Acetylglutamate kinase, chloroplastic (NAGK) in Arabidopsis thaliana

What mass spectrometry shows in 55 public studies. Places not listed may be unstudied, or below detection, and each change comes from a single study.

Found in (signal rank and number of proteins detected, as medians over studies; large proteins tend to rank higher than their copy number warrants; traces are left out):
- rosette | no. 870 of 3800 (3 studies, 770 to 1100)
- cultured cells | no. 990 of 3500 (3 studies, 700 to 1000)
- whole plant | no. 1200 of 4600 (5 studies, 690 to 1800)
- shoot | no. 1200 of 4400 (5 studies, 620 to 1800)
- seed | no. 1700 of 7800 (1 study)
- leaf trichomes | no. 610 of 940 (1 study)
- leaf epidermis | no. 1200 of 3700 (1 study)
- seedling | no. 1300 of 3800 (19 studies, middle half 880 to 1500)
- cell suspension culture | no. 1500 of 4800 (1 study)
- leaf | no. 1200 of 2700 (12 studies, middle half 1000 to 1400)
- leaf epidermis (Arabidopsis thaliana with Fusarium graminearum) | no. 1400 of 3600 (1 study)
- seedling (Arabidopsis thaliana with Actinacidiphila cocklensis) | no. 1300 of 2400 (1 study)
- dry seed | no. 1500 of 2800 (1 study)
- seedling (Arabidopsis thaliana with Actinacidiphila bryophytorum) | no. 1400 of 2400 (1 study)
- root | no. 2900 of 5700 (6 studies, 1300 to 3800)

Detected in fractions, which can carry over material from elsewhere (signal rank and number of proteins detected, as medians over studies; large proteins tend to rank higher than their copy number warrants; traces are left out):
- leaf, ammonium sulfate fraction | no. 190 of 1300 (1 study)
- cell suspension culture, soluble fraction | no. 460 of 6000 (1 study)
- seed, monosomes | no. 1800 of 6300 (1 study)

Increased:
- Cvi-0 vs Col-0, imbibed seeds, polysomal fraction, in seeds of Arabidopsis thaliana accession Cvi-0 vs seeds of Arabidopsis thaliana accession Col-0: 2.4-fold (n=3)
- 96 h white light vs 0 h (etiolated), in whole seedlings of Arabidopsis thaliana Col-0 grown 3 days in the dark: 1.5-fold (n=3)

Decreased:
- phosphate vs phosphate-starved, in Arabidopsis thaliana suspension cell cultures: 1.6-fold (n=4)
- bpg2 mutant with heterozygous uS10c deletion vs wild type, in 3-day-old Arabidopsis thaliana seedlings: 1.6-fold (n=3)

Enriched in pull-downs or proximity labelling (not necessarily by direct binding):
- GFP-FREE1 pull-down vs GFP alone, in anti-GFP pull-downs from Arabidopsis thaliana seedlings: quantified only in GFP-FREE1 (n=3)